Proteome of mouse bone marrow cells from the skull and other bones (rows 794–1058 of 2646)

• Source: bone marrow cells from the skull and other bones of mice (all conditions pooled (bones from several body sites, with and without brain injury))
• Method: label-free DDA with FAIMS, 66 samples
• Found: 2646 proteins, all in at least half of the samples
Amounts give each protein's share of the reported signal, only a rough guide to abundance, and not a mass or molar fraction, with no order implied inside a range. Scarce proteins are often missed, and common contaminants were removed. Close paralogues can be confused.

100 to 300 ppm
Acads; Ada; Adk; Adss1; Ahsa1; Aifm1; Akr1a1; Alox5; Atl3; Atp1b3; Blmh; Capn1; Cd9; Celf2; Cfp; Clint1; Cnp; Csnk2b; Cybc1; Dctn1; Ddx21; Dnaja1; Dnajc8; Eif1/Eif1b; Eif5b; Epb41l3; Erap1; Erh.
Fabp5; Farsb; Flot2; Fus; G3bp2; Gars1; Grk2; Gspt1; Hnrnpul1; Hsd17b11; Hsph1; Ide; Itgal; Lonp1; Lrg1; Lrrfip1; Ndufa6; Ndufa8; Ndufc2; Nt5c3a; Plbd1; Pml; Ppp1r7; Psmb2; Psmb8; Psmd6; Rab10; Rbm39.
Rpl28; Rps15; Rtcb; Sae1; Samm50; Sar1a; Serpina1d; Sf3a3; Skp1; Smarcd2; Smchd1; Smu1; Snrnp40; Snrpd3; Sparc; Spcs2; Sqor; Srm; Ssb; Stat3; Tagln3; Timm9; Tmed10; Tsn; U2af1; Uba2; Ube2o; Uhrf1.
Usp7; Vdac3.

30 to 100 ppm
Acot2; Acss1; Actl6a; Adam10; Adgre5; Ap1g1; Apmap; App; Aprt; Arcn1; Arhgap17; Arhgef2; Arpc5l; Arrb2; Atad3a; Atp1a3; Atp5pf; Atp6v0d1.
Atp6v1e1; B2m; Bcat2; Bid; Btf3; Bzw1; Capns1; Caprin1; Cast; Cdk1; Chordc1; Cisd1; Coq9; Coro1c; Cpt2; Ctcf; Ctse; Decr1.
Dek; Dkc1; Dlat; Dnaja2; Dnajb11; Dnajc9; Dnm2; Dync1i2; Eif2s2; Eif4a3; Eif4e; Eloc; Epb41; Epb42; Ero1a; Fabp4; Fam107b; FAM120A.
Fbn1; Fcgr2; Fgg; Fkbp1a; Ggh; Glrx3; Gmps; Gnb2; Golim4; Gpd1; Gpx4; Grpel1; Gstm5; Gtpbp1; H2-K1; Hadh; Hars1; Hk2.
Hnrnpul2; Hpcal1; Impa1; Ipo7; Itga2b; Itgb3; Lamp2; Lap3; Lims1; Lnpep; Luc7l2; Mapk14; Mars1; Mtch2; Mtx2; Myh10; Myl3; Naga.
Nap1l4; Naxe; Ncam1; Nmral1; Nop56; Nt5c; Nudc; Nudt5; Ogt; Ola1; Pabpc4; Pacsin2; Parvg; Pcbp2; Pcca; Pcyt1a; Pf4; Pfkp.
Pld4; Pnn; Ppa1; Ppa2; Prdx4; Prkacb; Psat1; Psip1; Psma2; Psma4; Psma6; Psmb1; Psmc5; Psmc6; Psmd3; Psme2; Pxn; Rab1a.
Raly; Raver1; Rbm25; Rcc1; Rdx; Rnaset2; Rnf213; Rpa1; Rpl18; Rpl27a; RTRAF; Ruvbl1; S100a10; Septin1; Sf3a2; Sfxn1; Sirpa; Slc2a3.
Slk; Snrpd2; Snrpn/Snrpb; Snx1; Srrm2; Srsf5; Ssrp1; St13; Strn3; Stt3a; Stt3b; Swap70; Syk; Tcirg1; Tgfbi; Timm44; Tmx3; Tomm70.
Top1; Tor1aip1; Tpd52l2; Ttll12; Tuba4a; Txndc5; Txnrd2; Ubtf; Uchl5; Usp14; Usp4; Usp9x; Vapb; Vps4b; Vtn; Vwf; Xpo7.